Polar metabolites of non-diapause Aedes albopictus eggs, positive-ion LC-MS

Eggs of the Asian tiger mosquito were collected from females reared under a long-day photoperiod (16 h light:8 h dark), which averts the maternally programmed egg diapause of this species. The eggs were snap-frozen 11 days after laying, by which time the embryo has normally developed into a pharate first-instar larva inside the chorion. Small molecules were measured by reversed-phase LC-MS in positive ion mode.

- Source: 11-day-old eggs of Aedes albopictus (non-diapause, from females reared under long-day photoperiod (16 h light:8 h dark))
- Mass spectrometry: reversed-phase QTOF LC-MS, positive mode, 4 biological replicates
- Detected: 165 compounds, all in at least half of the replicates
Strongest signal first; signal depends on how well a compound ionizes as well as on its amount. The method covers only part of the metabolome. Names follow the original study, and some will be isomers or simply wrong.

rank	molecule	seen_in
1	Leucine	4/4
2	Tyrosine	4/4
3	Valine	4/4
4	Methionine	4/4
5	Pyridoxal	4/4
6	Tryptophan	4/4
7	Inosine	4/4
8	1-Methylxanthine	4/4
9	Guanosine	4/4
10	Xanthurenic acid	4/4
11	AMP	4/4
12	Acetylcarnitine	4/4
13	Nicotinic acid	4/4
14	Pyroglutamic acid	4/4
15	CAR 16:1 (tentative)	4/4
16	Hypoxanthine	4/4
17	Pantothenic acid	4/4
18	MG 18:1	4/4
19	LPC 16:0	4/4
20	Proline	4/4
21	Phenylalanine	4/4
22	N-Acetylaspartic acid	4/4
23	CAR 18:1 (tentative)	4/4
24	Guanine	4/4
25	Glycerophosphocholine	4/4
26	Lysine	4/4
27	Carnitine	4/4
28	Cholesterol	4/4
29	Histamine	4/4
30	Glutamic acid	4/4
31	CAR 16:0	4/4
32	Uracil	4/4
33	N-Acetylglutamic acid	4/4
34	gamma-Linolenic acid	4/4
35	Histidine	4/4
36	Ophthalmic acid	4/4
37	Isoleucine	4/4
38	Methyl beta-D-galactoside	4/4
39	Thymidine	4/4
40	5-Hydroxyindoleacetic acid	4/4
41	LPE 18:0	4/4
42	PC 16:0_18:0	4/4
43	Kynurenine	4/4
44	Deoxyguanosine	4/4
45	Oleic acid	4/4
46	Azelaic acid	4/4
47	CAR 18:2 (tentative)	4/4
48	Kynurenic acid	4/4
49	IMP	4/4
50	gamma-Glutamylcysteine	4/4
51	5'-Deoxyadenosine	4/4
52	3-Hydroxykynurenine	4/4
53	Deoxyinosine	4/4
54	Xanthine	4/4
55	Carnosine	4/4
56	Sucrose	4/4
57	5'-Methylthioadenosine	4/4
58	Methionine sulfoximine	4/4
59	Dihydroorotic acid	4/4
60	Riboflavin	4/4
61	MG 14:0	4/4
62	PE 16:0_16:0	4/4
63	Phosphocholine	4/4
64	3-Methyladenine	4/4
65	Xanthosine	4/4
66	Pimelic acid	4/4
67	Glucose	4/4
68	Threonine	4/4
69	Raffinose	4/4
70	CAR 18:0 (tentative)	4/4
71	CAR 14:0 (tentative)	4/4
72	Alanine	4/4
73	4-Acetamidobutanoic acid	4/4
74	N-Oleoylglycine	4/4
75	Elaidic acid	4/4
76	Allothreonine	4/4
77	Serine	4/4
78	Uric acid	4/4
79	Purine	4/4
80	N-Acetylmethionine	4/4
81	Uridine	4/4
82	Spermidine	4/4
83	1-Methyluric acid	4/4
84	Thymine	4/4
85	GMP	4/4
86	Adipic acid	4/4
87	CAR 3:0 (tentative)	4/4
88	Malic acid	4/4
89	Allantoin	4/4
90	Arginine	4/4
91	Balenine	4/4
92	N-Acetylleucine	4/4
93	Sarcosine	4/4
94	CAR 14:1 (tentative)	4/4
95	Hippuric acid	4/4
96	CAR 20:0 (tentative)	4/4
97	Suberic acid	4/4
98	N-Acetylglucosamine	4/4
99	Octopamine	4/4
100	CAR 12:0	4/4
101	Homovanillic acid	4/4
102	Deoxycytidine	4/4
103	3-Aminoisobutyric acid	4/4
104	Lithocholic acid	4/4
105	Ornithine	4/4
106	Cystathionine	4/4
107	4-Pyridoxic acid	4/4
108	Oleamide	4/4
109	Allopregnanolone	4/4
110	Glutamine	4/4
111	Cytosine	4/4
112	Ethanolamine	4/4
113	Leukotriene B4	4/4
114	Citrulline	2/4
115	Biotin	4/4
116	5-Hydroxytryptophan	4/4
117	Citramalic acid	4/4
118	UMP	4/4
119	Glutathione disulfide	4/4
120	CMP	4/4
121	Deoxyuridine	4/4
122	Sphinganine	4/4
123	3-Hydroxybenzaldehyde	4/4
124	Stachyose	4/4
125	Selenomethionine	4/4
126	NAD+	4/4
127	Nonanoic acid	4/4
128	25-Hydroxycholesterol	4/4
129	Ursodiol	4/4
130	N-Acetylserotonin	4/4
131	LPC 20:0	4/4
132	Octacosanoic acid	4/4
133	Nicotinamide mononucleotide	4/4
134	Homogentisic acid	4/4
135	N-Acetylphenylalanine	4/4
136	Sphingosine	4/4
137	Hydroxylysine	4/4
138	3-Methylhistidine or 1-Methylhistidine	4/4
139	Taurolithocholic acid	4/4
140	Lanthionine	4/4
141	Agmatine	4/4
142	CAR 12:1 (tentative)	4/4
143	Ethylmalonic acid	4/4
144	Putrescine	4/4
145	delta-Valerolactone	4/4
146	alpha-Tocopherol	4/4
147	Thiamine	4/4
148	Eicosenoylcarnitine (tentative)	4/4
149	Glutaric acid	4/4
150	Glucosamine 6-phosphate	4/4
151	Cystine	4/4
152	Aspartic acid	4/4
153	Serotonin	4/4
154	2-Oxoglutaric acid	4/4
155	Phenethylamine	4/4
156	gamma-Butyrolactone	4/4
157	Creatinine	4/4
158	CAR 20:3 (tentative)	4/4
159	N-Methylaspartic acid	3/4
160	N-Acetyltryptophan	4/4
161	Glucosamine 6-sulfate	4/4
162	GalCer 18:1;O2/12:0	4/4
163	Calcidiol	3/4
164	N-Acetylneuraminic acid	4/4
165	1-Phenylethanol	4/4

Free amino acids dominate, led by leucine, tyrosine and valine; tyrosine is the precursor for sclerotizing and melanizing the eggshell and larval cuticle. A series of acylcarnitines and purine nucleosides such as inosine and guanosine is also prominent. Several names, such as bile acids and methylxanthine, are unusual for an insect and may be misannotations or carry-over from the maternal diet or blood meal.